# Plasma metabolite changes with age in female C57BL/6NCrl mice: 24 versus 3 months

Plasma from 24-month-old female C57BL/6NCrl mice was compared with plasma from 3-month-old females on the same diet and housing, using a targeted negative-mode LC-MS/MS panel of polar metabolites. Mice of this strain live about two to three years, so 24 months corresponds to old age. Alpha-ketoglutarate (2-oxoglutaric acid) is a citric acid cycle intermediate whose dietary supplementation has been reported to extend mouse lifespan.

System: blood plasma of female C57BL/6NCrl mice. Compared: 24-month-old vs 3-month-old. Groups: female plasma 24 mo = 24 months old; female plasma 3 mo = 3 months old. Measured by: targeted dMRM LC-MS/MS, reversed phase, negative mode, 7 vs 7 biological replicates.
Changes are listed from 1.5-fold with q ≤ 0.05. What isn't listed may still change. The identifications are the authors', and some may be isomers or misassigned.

Of 107 compounds tested, 1 was higher and 2 lower in “female plasma 24 mo” than in “female plasma 3 mo”.

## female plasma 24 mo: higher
- Quinolinic acid; 2.6-fold, 7/7 agree

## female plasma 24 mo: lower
- 2-Oxoglutaric acid; 2-fold, 7/7 agree
- Malic acid; 2-fold, 7/7 agree

2-Oxoglutaric acid and malic acid, both citric acid cycle intermediates, are about halved in old females, in line with the study's identification of alpha-ketoglutarate as a predictor of age. Quinolinic acid, a product of the kynurenine pathway of tryptophan breakdown and a precursor of NAD+, rises 2.6-fold. Old males show much of the same shift while young males do not, which supports an effect of age rather than of one batch of animals.